RAS1, Ras-like protein 1 in Candida albicans [Q59XU5]

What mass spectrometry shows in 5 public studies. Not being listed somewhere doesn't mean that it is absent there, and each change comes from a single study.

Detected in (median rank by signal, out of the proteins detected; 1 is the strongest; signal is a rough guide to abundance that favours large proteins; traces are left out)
cultured cells  rank 710 of 3600 (3 studies, 480 to 1600)
bone marrow-derived macrophages (Mus musculus with Candida albicans)  rank 1800 of 9300 (1 study)

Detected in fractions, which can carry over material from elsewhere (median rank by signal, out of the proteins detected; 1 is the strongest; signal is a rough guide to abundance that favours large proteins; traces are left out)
cultured cells, mitochondria  rank 260 of 2000 (1 study)

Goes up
Candida albicans SC5314 cells; Lee medium vs YNB minimal medium: 2.3× (n=4)